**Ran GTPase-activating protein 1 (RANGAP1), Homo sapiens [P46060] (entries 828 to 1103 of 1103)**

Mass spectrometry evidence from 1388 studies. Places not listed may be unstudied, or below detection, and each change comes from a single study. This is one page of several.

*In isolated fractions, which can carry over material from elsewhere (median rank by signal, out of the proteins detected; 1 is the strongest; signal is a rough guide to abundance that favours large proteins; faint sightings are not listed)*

• HEK293T cells, gel filtration complex fractions  #270 of 1500 (1 study)
• Expi293F cells, extracellular vesicles  #370 of 2900 (1 study)
• lung cancer cell lines, culture medium  #450 of 4100 (1 study)
• Huh7 cells, nucleus  #460 of 4200 (1 study)
• BLaER1 cells, chromatin  #510 of 4800 (1 study)
• HEK293F cells, cytoplasm  #560 of 5700 (1 study)
• fibroblasts, organelles (Homo sapiens with Murine respirovirus)  #600 of 6700 (1 study)
• U2OS cells, microtubule-enriched residue  #400 of 2800 (1 study)
• HEK293T cells, extracellular vesicles  #430 of 3400 (2 studies, 290 to 580)
• cancer-associated fibroblasts, culture medium  #480 of 4100 (1 study)
• KM12L4a cells, culture medium  #400 of 2700 (1 study)
• BEAS-2B cells, cytoplasm  #480 of 3800 (1 study)
• U2OS cells, nucleus  #380 of 2300 (2 studies, 360 to 400)
• fibroblasts, organelles  #650 of 6700 (1 study)
• prostate cancer cells, culture medium  #480 of 3600 (2 studies, 230 to 720)
• SU-DHL-5 cells, chromatin  #470 of 3400 (1 study)
• HEK293T cells, FUS droplets  #400 of 2400 (1 study)
• HUVEC, culture medium  #460 of 3100 (1 study)
• HEK293 cells, mitochondria  #600 of 5200 (4 studies, 420 to 850)
• WI-26 fibroblasts, culture medium  #380 of 2000 (1 study)
• K562 cells, lysosomal insoluble fraction  #530 of 3600 (1 study)
• pancreatic cancer cells, culture medium  #330 of 1300 (1 study)
• HEK293 cells, nucleoplasm  #550 of 3700 (2 studies, 440 to 660)
• NCI-H358 cells in decellularized lung scaffold, extracellular matrix extract (Homo sapiens with Rattus norvegicus)  #500 of 3000 (1 study)
• HEK293T cells, culture medium  #360 of 1600 (1 study)
• HEK293F cells, cytosol  #500 of 2900 (1 study)
• HEK293 cells, polysome fractions 9-10  #500 of 2900 (1 study)
• JEG-3 cells, extracellular vesicles (Homo sapiens with Zika virus)  #380 of 1600 (1 study)
• HNSCC cell lines, culture medium  #510 of 3000 (1 study)
• HCT116 cells, cytoplasm  #510 of 3000 (2 studies, 310 to 710)
• IMR-90 cells, soluble fraction  #800 of 7100 (1 study)
• iPSC-derived astrocytes, culture medium  #540 of 3100 (1 study)
• HEK293 cells, exported nanoparticle-condensate complexes  #490 of 2500 (1 study)
• MDA-MB-231 cells, culture medium  #480 of 2300 (2 studies, 370 to 580)
• MDA-MB-468 cells, culture medium  #490 of 2400 (1 study)
• MRC-5 cells, membranes  #520 of 2800 (1 study)
• MOLM-14 cells, extracellular vesicles  #530 of 2800 (1 study)
• T128 cells, cell surface  #530 of 2800 (1 study)
• MIA PaCa-2 cells, culture medium  #540 of 2600 (2 studies, 500 to 570)
• IMR-5 cells, plasma membrane  #710 of 4500 (1 study)
• brain microvascular endothelial cells, extracellular vesicles  #570 of 2900 (1 study)
• keratinocytes, integrin adhesion complexes  #410 of 1500 (1 study)
• A549 cells, nucleus  #420 of 1500 (1 study)
• K562 cells, lysosomes  #670 of 3700 (1 study)
• LNCaP cells, extracellular vesicles  #680 of 3800 (1 study)
• MDA-MB-231 cells, extracellular vesicles  #500 of 2000 (1 study)
• JEG-3 cells, extracellular vesicles  #460 of 1600 (1 study)
• kidney organoids, cellular fraction  #720 of 4100 (1 study)
• RPE1 cells, chromatin  #770 of 4600 (1 study)
• vascular smooth muscle cells, extracellular vesicles  #720 of 3900 (1 study)
• HAP1 cells, nucleus  #570 of 2400 (1 study)
• HEK293F cells, microsomes  #700 of 3500 (1 study)
• HEK293T cells, lysosomes  #620 of 2700 (1 study)
• MIA PaCa-2 cells, soluble fraction  #530 of 2000 (1 study)
• HS-5 cells, culture medium  #520 of 1900 (1 study)
• KE-37 cells, centrosomes  #650 of 3000 (1 study)
• MIA PaCa-2 cells, membranes  #570 of 2300 (1 study)
• C-33 A cells, cytoplasm  #570 of 2300 (1 study)
• MDA-MB-231 cells, sheddome supernatant  #550 of 2100 (1 study)
• pancreatic cancer cell lines, cell surface  #730 of 3600 (1 study)
• P493-6 cells, membranes  #640 of 2700 (1 study)
• U937 cells, culture medium  #570 of 2100 (1 study)
• pancreatic cancer cell lines, nucleus  #670 of 2800 (1 study)
• Jurkat cells, extracellular vesicles  #810 of 4100 (2 studies, 750 to 870)
• MDA-MB-231 cells, cytosol  #820 of 4200 (1 study)
• MEG-01 cells, secretome  #610 of 2300 (1 study)
• U2OS cells, chromatin  #780 of 3600 (2 studies, 470 to 1100)
• kidney organoids, extracellular matrix  #770 of 3500 (1 study)
• PANC-1 cells, culture medium  #700 of 2800 (1 study)
• foreskin fibroblasts, cytoplasm  #1000 of 5900 (1 study)
• BxPC-3 cells, culture medium  #680 of 2600 (1 study)
• neuroblastoma xenograft, plasma membrane  #910 of 4500 (1 study)
• glioblastoma cells, mitochondria-associated membranes  #1200 of 7500 (1 study)
• HCT116 cells, membranes  #860 of 3800 (1 study)
• iPSC-derived motor neurons, synaptosomes  #820 of 3300 (1 study)
• NCCIT cells, membranes  #830 of 3400 (1 study)
• engineered vascular tissue, soluble extract  #1300 of 8100 (1 study)
• glioblastoma cells, culture medium  #700 of 2400 (1 study)
• HBEC34-KT cells, culture medium  #1000 of 5000 (1 study)
• pancreatic ductal adenocarcinoma cells, secretome  #850 of 3100 (1 study)
• MDA-MB-231 cells, membranes  #1000 of 4300 (1 study)
• iPSC-derived astrocytes, extracellular vesicles (Homo sapiens with JC polyomavirus)  #940 of 3600 (1 study)
• 16HBE14o- cells, microvesicles  #970 of 3800 (1 study)
• umbilical vein endothelial cells, mitochondria  #870 of 2900 (1 study)
• H1299 cells, nuclear inclusions  #950 of 3300 (1 study)
• iPSC-derived astrocytes, extracellular vesicles  #990 of 3600 (1 study)
• U2OS cells, mitochondria-enriched membranes  #1100 of 3900 (1 study)
• LAPC-4 cells, extracellular vesicles  #1300 of 5600 (1 study)
• NGP cells, plasma membrane  #1300 of 5500 (1 study)
• angular gyrus, Sarkosyl-soluble fraction  #1200 of 4000 (1 study)
• SK-N-BE(2)-C cells, plasma membrane  #1500 of 4900 (1 study)
• LS1034 cells, culture medium  #1600 of 5700 (1 study)
• spinal cord, synaptoneurosomes  #1700 of 5500 (1 study)
• A549 cells, late endosomes (Homo sapiens with Influenza A virus)  #1900 of 7200 (1 study)
• engineered vascular tissue, ECM-enriched extract (guanidine)  #2000 of 7800 (1 study)
• A549 cells, early endosomes (Homo sapiens with Influenza A virus)  #2200 of 7400 (1 study)

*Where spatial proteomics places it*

• nucleus  U2OS cells, liver, SGBS adipocytes, SGBS preadipocytes, THP-1 cells, HCT116 cells
• cytoplasm  MRC-5 cells, fibroblasts

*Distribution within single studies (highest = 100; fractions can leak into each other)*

• liver sinusoidal endothelial cells 100, hepatic stellate cells 47, Kupffer cells 28, hepatocytes 18
• PL-21 cells 100, U-937 cells 87, OCI-AML3 cells 85, SKM-1 cells 83, down to ME-1 cells 40
• SK-MEL-1 cells 100, SH-4 cells 91, SK-MEL-3 cells 79, G-361 cells 74, down to A375 cells 44
• fractions of trophectoderm stem cells: whole 100, extracellular vesicles 59, nanovesicles 33
• Hep3B cells 100, PH5CH hepatocytes 78, HuH-6 cells 71, HLF cells 69, down to HepG2 cells 41
• SK-MEL-2 cells 100, BLM cells 76, SK-MEL-147 cells 66, LPS141 cells 64, down to MCF7 cells 35
• SW1990 cells 100, MIA PaCa-2 cells 66, AsPC-1 cells 52, Panc 10.05 cells 51, down to HPAC cells 37
• Hep3B cells 100, PH5CM-LTb1 cells 90, PH5CH-LTm cells 86, PH5CH cells 77, down to HepG2 cells 41
• GIN8 cells 100, GIN28 cells 88, GIN31 cells 85, astrocytes 48
• PANC-1 cells 100, PANC-1 and stellate cell co-culture 90
• ES-2 cells 100, SK-OV-3 cells 79, JHOC-5 cells 77, IGROV1 cells 76, down to A2780 cells 46
• reticulocytes 100, bone marrow reticulocytes 97, red blood cells 37
• fractions of MDA-MB-231 cells: large extracellular vesicles 100, small extracellular vesicles 28, blebbisomes 24, motile vesicles 20

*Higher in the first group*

• human A549 cells with doxycycline-induced expression of a V5-tagged protein | interferon alpha (500 U/mL, 16 h) vs untreated, in eGFP-expressing cells | 1.5x (n=3)
• ascending colon biopsies from pediatric patients | Crohn's disease affected area vs control | 2.1x (n=32)
• ascending colon biopsies from pediatric patients | ulcerative colitis affected area vs control | 1.5x (n=30)
• primary B cells isolated from human peripheral blood and cultured | EBV infection (2 days) vs uninfected | 1.3x (n=3)
• primary B cells isolated from human peripheral blood and cultured | EBV infection (4 days) vs uninfected | 1.5x (n=3)
• primary chronic lymphocytic leukemia B cells from peripheral blood of patients, cultured ex vivo | 24 h after BCR stimulation vs before stimulation | 1.6x (n=6)
• primary chronic lymphocytic leukemia B cells from peripheral blood of patients, cultured ex vivo | 48 h after BCR stimulation vs before stimulation | 1.7x (n=6)
• formalin-fixed paraffin-embedded tissue from colorectal cancer patients | primary colorectal cancer tumour vs normal colon tissue | 1.6x (n=16)
• colon tissue from colorectal cancer patients | colorectal cancer tumor vs adjacent normal tissue | 1.5x (n=45)
• colorectal adenocarcinoma tissue of colorectal cancer patients vs colonic mucosa of colorectal cancer patients | colorectal adenocarcinoma vs matched benign colonic mucosa | 1.6x (n=15)
• esophageal biopsies from people | active eosinophilic esophagitis vs controls without active disease | 1.5x (n=15)
• culture medium of human HaCaT keratinocytes | V8 protease (24 h) vs vehicle control | 2.1x (n=5)
• human Flp-In T-REx HEK293 cells inducibly expressing V5-FLAG-tagged GCase or empty vector | L444P GCase overexpression vs empty vector | 1.3x (n=2)
• human HEK293T cells | MG132 vs DMSO in complete medium | 2x (n=4)
• human HEK293T cells | MG132 vs DMSO in cysteine-free medium | 2x (n=4)
• human induced pluripotent stem cells 201B7 vs human dermal fibroblasts HDF1388 in culture | iPSC 201B7 vs parental dermal fibroblasts | 1.6x (n=3)
• laser-microdissected inner epidermis (excluding stratum corneum) of human skin biopsies | lesional psoriasis skin vs healthy control skin | 1.6x (n=8)
• small extracellular vesicles from the supernatant of human iPSC-derived astrocytes | JC polyomavirus infection (day 14) vs mock infection | 1.7x (n=4)
• small extracellular vesicles from the supernatant of human iPSC-derived astrocytes | JC polyomavirus infection (day 21) vs mock infection | 2.1x (n=4)
• small extracellular vesicles from the supernatant of human iPSC-derived astrocytes | JC polyomavirus infection (day 28) vs mock infection | 2.5x (n=4)
• small extracellular vesicles from the supernatant of human iPSC-derived astrocytes | TNFα and IL-1β stimulation (14 days) vs unstimulated | 1.7x (n=5)
• human K029A melanoma cells | pitavastatin plus GGPP vs pitavastatin alone, in BRAF-inhibitor resistant cells | 1.3x (n=3)
• liver tissue from patients with hepatocellular carcinoma | hepatocellular carcinoma tumor vs adjacent non-tumor tissue | 2.2x (n=124)
• formalin-fixed paraffin-embedded liver tissue from patients with hepatocellular carcinoma | lymphocyte-rich hepatocellular carcinoma vs adjacent normal tissue | 2.9x (n=13)
• in vitro polarized macrophages derived from blood monocytes of healthy donors | M1 polarization (LPS + IFN-gamma) vs M2 polarization (IL-4 + IL-13) | 1.5x (n=3)
• formalin-fixed paraffin-embedded pancreas tissue from people | pancreatic ductal adenocarcinoma vs normal | 1.6x (n=9)
• human induced pluripotent stem cell-derived retinal pigment epithelium monolayers | 12 h after enzymatic dissociation vs undissociated monolayer | 1.3x (n=3)
• human induced pluripotent stem cell-derived retinal pigment epithelium monolayers | 48 h after enzymatic dissociation vs undissociated monolayer | 1.7x (n=3)
• human RPE1 cells arrested in G1 with palbociclib | palbociclib alone (enlarged) vs palbociclib plus Torin1 for 6 days | 1.3x (n=3)
• human RPE1 cells arrested in G1 with palbociclib | enlarged cells vs contact-inhibited cells, both in palbociclib for 6 days | 1.4x (n=3)
• full-thickness skin biopsies from leg wounds of healthy older adults | 7 days after wounding vs 1 day after wounding | 1.4x (n=14)

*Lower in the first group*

• human 1BR3-hTERT immortalized fibroblasts | 6 Gy irradiation (48 h) vs untreated, in PBRM1 knockout cells | 1.5x (n=2)
• human A375 melanoma cells | vemurafenib (24 h) vs untreated | 1.9x (n=3)
• human A549 lung carcinoma cells (lysate) | actinomycin D + nutlin-3a vs untreated | 3.1x (n=3)
• chronically stimulated human primary CD8+ T cells expanded in culture | TWS119 (7 µmol/L) vs DMSO | 1.7x (n=3)
• human cerebral organoids derived from stem cells | day 25 vs day 0 of differentiation | 1.5x (n=4)
• human cerebral organoids derived from stem cells | day 43 vs day 0 of differentiation | 1.4x (n=4)
• human cerebral organoids derived from stem cells | day 70 vs day 0 of differentiation | 1.6x (n=4)
• human cerebral organoids derived from stem cells | day 120 vs day 0 of differentiation | 1.6x (n=4)
• 10-week cortical organoids differentiated from human induced pluripotent stem cells vs human induced pluripotent stem cells (UCLiOO017-A-1 line) | cortical organoids (IDMA medium) vs undifferentiated iPSCs | 2.2x (n=3)
• 10-week cortical organoids differentiated from human induced pluripotent stem cells vs human induced pluripotent stem cells (UCLiOO017-A-1 line) | cortical organoids (BrainPhys medium) vs undifferentiated iPSCs | 1.6x (n=3)
• human neocortex-derived neuroepithelial stem cell cultures | 30 days of differentiation vs undifferentiated stem cells | 2.2x (n=3)
• human neocortex-derived neuroepithelial stem cell cultures | 60 days of differentiation vs undifferentiated stem cells | 2.4x (n=3)
• human neocortex-derived neuroepithelial stem cell cultures | 90 days of differentiation vs undifferentiated stem cells | 2.5x (n=3)
• human neocortex-derived neuroepithelial stem cell cultures | 120 days of differentiation vs undifferentiated stem cells | 3.1x (n=2)
• conditioned medium of human DiFi colorectal cancer cells | 3D bioreactor vs 2D plate culture, exomeres | 12x (n=3)
• conditioned medium of human DiFi colorectal cancer cells | 3D bioreactor vs 2D plate culture, supermeres | quantified only in Supermere 2D (n=3)
• embryoid bodies differentiated from human HS980 embryonic stem cells vs human HS980 embryonic stem cells | embryoid body differentiation vs undifferentiated stem cells | 1.4x (n=3)
• esophageal biopsies from humans | Barrett's esophagus vs normal esophagus | 2.6x (n=5)
• human HEK293 cells | MRPS27 knockout vs wild type | 1.8x (n=4)
• human HEK293 cells | MRPS31 knockout vs wild type | 1.6x (n=4)
• human HEK293 cells | BI03058451 (1 µM, 24 h) vs DMSO | 1.3x (n=3)
• human HEK293 cells | cycloheximide (100 µg/ml, 24 h) vs DMSO | 1.4x (n=3)
• human HEK293 cells | CC-885 (1 µM, 24 h) vs DMSO | 1.3x (n=3)
• human HEK293T cells | DMAC1 knockout vs wild type | 1.5x (n=3)
• human induced pluripotent stem cells undergoing hepatogenic differentiation | day 12 of hepatogenic differentiation vs day 0 undifferentiated | 2.2x (n=4)
• human induced pluripotent stem cells undergoing hepatogenic differentiation | day 12 of HC3X differentiation vs day 0 undifferentiated | 3x (n=4)
• human induced pluripotent stem cells undergoing hepatogenic differentiation | day 20 of HC3X differentiation vs day 0 undifferentiated | 1.8x (n=4)
• human HFFF-TERT fibroblasts | MG132 (from 2 h after infection) vs no MG132, in vaccinia virus infection at 12 h | 1.4x (n=3)
• human HT-1080 fibrosarcoma cells | miR-940 overexpression vs control pre-miR transfection | 1.8x (n=4)
• human HT29 colorectal cancer cells | PHD2 and GSTP1 double knockout vs control | 1.5x (n=3)
• human hTERT RPE-1 retinal pigment epithelial cells | ionizing radiation-induced senescence vs proliferating cells | 1.6x (n=4)
• polysomes isolated from human Huh7 cells | poliovirus (4 h) vs mock | quantified only in Mock (n=3)
• proliferative early-passage human IMR90 lung fibroblasts | Inflachromene (5 days) vs untreated | 1.6x (n=3)
• proliferative early-passage human IMR90 lung fibroblasts | DMAG-17 (3 days) vs untreated | 1.6x (n=3)
• proliferative early-passage human IMR90 lung fibroblasts | serum starvation (0.01% FBS, 1 day) vs complete medium | 2.5x (n=3)
• induced hepatocytes differentiated from human iPSCs in culture vs human induced pluripotent stem cells | induced hepatocytes vs iPSCs, both control | 2.3x (n=5)
• human hiPSC-derived Ngn2-induced neurons vs human hiPSCs | Ngn2-induced neurons (18 days) vs hiPSCs | 2.5x (n=2)
• H9 human embryonic stem cells differentiating into induced neurons by NGN2 induction | day 1 vs day 0 of neuronal differentiation | 1.3x (n=2)
• H9 human embryonic stem cells differentiating into induced neurons by NGN2 induction | day 2 vs day 0 of neuronal differentiation | 1.7x (n=2)
• H9 human embryonic stem cells differentiating into induced neurons by NGN2 induction | day 4 vs day 0 of neuronal differentiation | 2.4x (n=2)
• H9 human embryonic stem cells differentiating into induced neurons by NGN2 induction | day 6 vs day 0 of neuronal differentiation | 2.4x (n=2); this study has 3 more such comparisons
• human iPSC-derived NGN2-induced glial-free excitatory neurons (igNeurons) differentiated from iPSCs | 9 days of differentiation vs undifferentiated iPSCs | 2.2x (n=3)
• human iPSC-derived NGN2-induced glial-free excitatory neurons (igNeurons) differentiated from iPSCs | day 40 neurons vs undifferentiated iPSCs | 3.3x (n=3)
• human iPSC-derived cells carrying doxycycline-inducible NGN2, cultured feeder-free | day 7 of neuronal induction vs undifferentiated iPSCs | 2.2x (n=3)
• human iPSC-derived cells carrying doxycycline-inducible NGN2, cultured feeder-free | day 14 of neuronal induction vs undifferentiated iPSCs | 2.4x (n=3)
• human iPSC-derived cardiomyocytes | day 60 vs day 5 of maturation, wild type | 2x (n=3)
• human iPSC-derived cardiomyocytes | day 60 vs day 5 of maturation, cTnC D65A mutant | 2.3x (n=3)
• human iPSC-derived endothelial cells vs human induced pluripotent stem cells | iPSC-derived endothelial cells (day 21) vs undifferentiated iPSCs | 2.4x (n=3)
• human KOLF2.1J iPSCs differentiated into neurons in culture | day 7 of neuronal differentiation vs undifferentiated iPSCs | 2x (n=5)
• human KOLF2.1J iPSCs differentiated into neurons in culture | day 10 of neuronal differentiation vs undifferentiated iPSCs | 2.4x (n=5)
• human KOLF2.1J iPSCs differentiated into neurons in culture | day 14 of neuronal differentiation vs undifferentiated iPSCs | 2.9x (n=5)
• human KOLF2.1J iPSCs differentiated into neurons in culture | day 21 of neuronal differentiation vs undifferentiated iPSCs | 2.9x (n=5)
• human KOLF2.1J iPSCs differentiated into neurons in culture | day 28 of neuronal differentiation vs undifferentiated iPSCs | 3.2x (n=5)
• human Ff-I01 iPSCs differentiated into hepatocyte-like cells in 2D culture | day 11 of differentiation vs day 0 iPSCs | 1.6x (n=3)
• human Ff-I01 iPSCs differentiated into hepatocyte-like cells in 2D culture | day 13 of differentiation vs day 0 iPSCs | 2.1x (n=3)
• human Ff-I01 iPSCs differentiated into hepatocyte-like cells in 2D culture | day 17 of differentiation vs day 0 iPSCs | 1.9x (n=2)
• human Ff-I01 iPSCs differentiated into hepatocyte-like cells in 2D culture | day 21 of differentiation vs day 0 iPSCs | 2.2x (n=3)
• human jejunal enteroids derived from adult stem cells | apical-out suspension culture vs Matrigel culture, both in differentiation medium for 6 days | 1.8x (n=4)
• human K029A melanoma cells | pitavastatin (24 h) vs DMSO, in BRAF-inhibitor resistant cells | 1.3x (n=3)
• lysosomes isolated by Lyso-IP from human K562 CRISPRi cells (total lysosomal extract) | MYLIP knockdown vs non-targeting control | 1.3x (n=3)
• immortalized human KM155C25 skeletal muscle satellite cells | differentiation day 1 (24 h) vs proliferating myoblasts (day -1) | 1.4x (n=3)
• immortalized human KM155C25 skeletal muscle satellite cells | differentiation day 2 (48 h) vs proliferating myoblasts (day -1) | 1.6x (n=3)
• immortalized human KM155C25 skeletal muscle satellite cells | differentiation day 3 (72 h) vs proliferating myoblasts (day -1) | 2x (n=3)
• immortalized human KM155C25 skeletal muscle satellite cells | differentiation day 4 (96 h) vs proliferating myoblasts (day -1) | 2.2x (n=3)
• human LUHMES cells differentiated towards neurons in culture | day 15 of differentiation vs day 0, wild type | 2.5x (n=3)
• human MDA-MB-231 breast cancer cells | palbociclib (7 days) vs DMSO, in serum-containing medium | 1.6x (n=2)
• WHO grade I meningioma tumour tissue from patients | formalin-fixed paraffin-embedded vs fresh frozen preservation | 1.7x (n=8)
• human MHH-ES-1 Ewing sarcoma cells with doxycycline-inducible EWSR1-FLI1 shRNA | doxycycline-induced EWSR1-FLI1 knockdown vs untreated | 1.5x (n=3)
• primary human myotubes differentiated in culture from skeletal muscle myoblasts in serum-free medium | IGF1 supplementation vs none, day 10 of differentiation | 1.6x (n=4)
• primary human myotubes differentiated in culture from skeletal muscle myoblasts in serum-free medium | day 10 vs day 1 of differentiation, with IGF1 | 1.9x (n=4)
• human OMM2.5 uveal melanoma cells expressing Cas9 with a doxycycline-inducible CDS2 sgRNA | doxycycline-induced CDS2 knockout vs DMSO vehicle | 1.3x (n=3)
• human RD-ES Ewing sarcoma cells with doxycycline-inducible EWSR1-FLI1 shRNA | doxycycline-induced EWSR1-FLI1 knockdown vs untreated | 1.6x (n=3)
• human erythrocytes isolated from peripheral blood vs human circulating reticulocytes isolated from peripheral blood | erythrocytes vs circulating reticulocytes | 2.7x (n=4)
• human ReNcell neural stem cells differentiated into neurons | day 3 vs day 0 of neuronal induction, 2D culture | 1.9x (n=2)
• human ReNcell neural stem cells differentiated into neurons | day 8 vs day 0 of neuronal induction, 2D culture | 2.5x (n=2)
• human ReNcell neural stem cells differentiated into neurons | day 18 vs day 0 of neuronal induction, 2D culture | 2.3x (n=2)
• human ReNcell neural stem cells differentiated into neurons | day 3 vs day 0 of neuronal induction, 3D culture | 1.5x (n=2); this study has 2 more such comparisons
• patient-derived SU-DIPGXIII diffuse midline glioma cells | FB23-2 (8 µM, 24 h) vs DMSO | 1.9x (n=3)
• PMA-differentiated human THP-1 macrophages vs human THP-1 cells | PMA-differentiated M0 macrophages vs undifferentiated THP-1 monocytes | 1.5x (n=3)
• extracellular vesicles from human U266 multiple myeloma cells vs extracellular vesicles from human MM.1s multiple myeloma cells | U266 EVs vs MM.1s EVs | 2.5x (n=3)

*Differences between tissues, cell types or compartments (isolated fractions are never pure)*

• Homo sapiens | embryonal carcinoma cells vs foreskin fibroblasts | 1.7x higher (n=3)
• Homo sapiens cardiac progenitor cells extracellular vesicles | P1 subpopulation vs unfractionated bulk sEVs | 1.5x lower (n=4)
• Homo sapiens cardiac progenitor cells extracellular vesicles | P2 subpopulation vs unfractionated bulk sEVs | 1.8x lower (n=4)
• Homo sapiens CD4+ T cells | nucleus vs cytosol, resting cells | 1.8x higher (n=3)
• Homo sapiens cultured cells | nucleus vs cytoplasm in mock-infected cells | 2.9x higher (n=4)
• conditioned medium of human DiFi colorectal cancer cells | exomeres vs extracellular vesicle pellet, 2D culture | 3.3x higher (n=3)
• conditioned medium of human DiFi colorectal cancer cells | exomeres vs extracellular vesicle pellet, 3D culture | 7.5x lower (n=3)
• conditioned medium of human DiFi colorectal cancer cells | supermeres vs extracellular vesicle pellet, 3D culture | quantified only in EV pellet 3D (n=3)
• Homo sapiens foreskin fibroblasts | nuclear vs cytoplasmic fraction, mock-infected | 5.4x higher (n=3)
• Homo sapiens HEK293F cells | nuclear fraction vs cytoplasmic fraction | 2.2x higher (n=4)
• human HEK293T cells expressing cleavable epitope-tagged SEC61b | microsomes vs cell lysate | 1.5x lower (n=3)
• Homo sapiens | hepatic stellate cells vs hepatocytes | 2.5x higher (n=3)
• Homo sapiens | HepG2 cells vs PH5CH hepatocytes | 1.9x lower (n=3)
• Homo sapiens | Huh-7 Lunet hepatoma cells vs HEK293 cells | 2.3x lower (n=4)
• Homo sapiens | HUVECs vs iPSCs | 1.7x lower (n=3)
• Homo sapiens | liver sinusoidal endothelial cells vs hepatocytes | 5x higher (n=3)
• Homo sapiens | MCF-7 vs HEK293 cells | 2.6x lower (n=3)
• serum-free conditioned medium of human MRC5 lung fibroblasts | extracellular vesicle fraction vs soluble factor fraction | 2.2x lower (n=5)
• Homo sapiens | stroma vs tumor epithelium | 1.7x lower (n=15)
• Homo sapiens | PC3 vs 22RV1 cells, both vehicle controls in full medium | 1.9x higher (n=2)
• Homo sapiens | SCC-25 cells vs HSC-6 cells | 1.9x lower (n=3)
• human SW480 colorectal cancer cells | small extracellular vesicles vs cell lysate | quantified only in SW480 lysate (n=3)
• Homo sapiens trophectoderm stem cells | extruded nanovesicles vs whole cell lysate | 3.1x lower (n=5)
• Homo sapiens trophectoderm stem cells | extracellular vesicles vs whole cell lysate | 1.5x lower (n=6)

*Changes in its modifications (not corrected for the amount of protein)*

• S24 phosphorylation (P46060): human Jurkat T cells | activation for 15 min vs unstimulated | 1.7x lower (n=3)
• S24 phosphorylation (P46060): human Jurkat T cells | activation for 6 h vs unstimulated | 1.5x lower (n=3)
• S24 phosphorylation (P46060): human Jurkat T cells | activation for 18 h vs unstimulated | 3.5x lower (n=3)
• S24 phosphorylation (P46060): human OVCAR5 ovarian cancer cells | cisplatin for 24 h vs untreated, V5-CT45 cells | 3x lower (n=4)
• S24 phosphorylation (P46060): human retinal pigment epithelial cells | USP7 inhibitor (2 h) vs untreated | 1.9x higher (n=3)
• S24 phosphorylation (P46060): human retinal pigment epithelial cells | USP7 inhibitor (4 h) vs untreated | 2.1x higher (n=2)
• S24 phosphorylation (P46060): human RPE-1 retinal pigment epithelial cells | DYRK1A(WT)-SFB overexpression vs parental | 2.4x lower (n=4)
• S24 phosphorylation (P46060): human RPE-1 retinal pigment epithelial cells | kinase-dead DYRK1A(K188R)-SFB vs wild-type DYRK1A-SFB overexpression | 2.6x higher (n=4)
• S3 phosphorylation (P46060): human PANC-1 pancreatic carcinoma cells | vvDD-IL2 vaccinia virus infection vs mock | 21x higher (n=4)
• S428 phosphorylation (P46060): human MIA PaCa-2 cells | 10% serum (10 min) vs untreated | 56x lower (n=4)
• S428 phosphorylation (P46060): human MM.1S multiple myeloma cells | z-VAD-FMK added to carfilzomib vs carfilzomib alone | 2.4x higher (n=3)
• S428 phosphorylation (P46060): human OVCAR5 ovarian cancer cells | cisplatin for 24 h vs untreated, V5-CT45 cells | 1.9x lower (n=4)
• S428 phosphorylation (P46060): human PANC-1 pancreatic carcinoma cells | vvDD-IL2 vaccinia virus infection vs mock | 1.3x higher (n=4)
• S428 phosphorylation (P46060): human pancreatic ductal adenocarcinoma cells | copanlisib (24 h) vs vehicle control (24 h) | 1.8x lower (n=3)
• S428 phosphorylation (P46060): human pancreatic ductal adenocarcinoma cells | copanlisib plus subasumstat (24 h) vs vehicle control (24 h) | 2.3x lower (n=3)
• S428 phosphorylation (P46060): differentiated human SGBS adipocytes at day 12 | 2 µM rosiglitazone vs solvent control | 2.4x higher (n=4)
• S428 phosphorylation (P46060): human skin-derived mast cells cultured from skin | SCF (8 min) vs untreated | 3.1x higher (n=3)
• S428 phosphorylation (P46060): human skin-derived mast cells cultured from foreskin tissue | SCF (8 min) vs untreated | 3.1x higher (n=3)
• S435 phosphorylation (P46060): differentiated human SGBS adipocytes at day 12 | 2 µM rosiglitazone vs solvent control | 2.1x higher (n=4)
• S442 phosphorylation (P46060): human cardiac myocytes (HCM) in culture | 10% serum (10 min) vs untreated | 39x lower (n=4)
• S442 phosphorylation (P46060): human Jurkat T cells | activation for 18 h vs unstimulated | 2.8x higher (n=3)
• S442 phosphorylation (P46060): human MDA-MB-231 breast cancer cells | 500 nM HSND80 (24 h) vs DMSO | 4.1x lower (n=4)
• S442 phosphorylation (P46060): human MIA PaCa-2 cells | 10% serum (10 min) vs untreated | 390x lower (n=4)
• S442 phosphorylation (P46060): human ML-1 cells | 10% serum (10 min) vs untreated | 36x lower (n=4)
• S442 phosphorylation (P46060): human OVCAR5 ovarian cancer cells | cisplatin for 24 h vs untreated, V5-CT45 cells | 1.8x lower (n=4)
• S442 phosphorylation (P46060): human pancreatic ductal adenocarcinoma cells | copanlisib (24 h) vs vehicle control (24 h) | 2.2x lower (n=3)
• S442 phosphorylation (P46060): human pancreatic ductal adenocarcinoma cells | copanlisib plus subasumstat (24 h) vs vehicle control (24 h) | 2.5x lower (n=3)
• T419 phosphorylation (P46060): differentiated human SGBS adipocytes at day 12 | 2 µM rosiglitazone vs solvent control | 1.7x higher (n=4)
• T436 phosphorylation (P46060): human retinal pigment epithelial cells | USP7 inhibitor (2 h) vs untreated | 1.4x lower (n=3)
• T436 phosphorylation (P46060): human retinal pigment epithelial cells | USP7 inhibitor (4 h) vs untreated | 1.4x lower (n=2)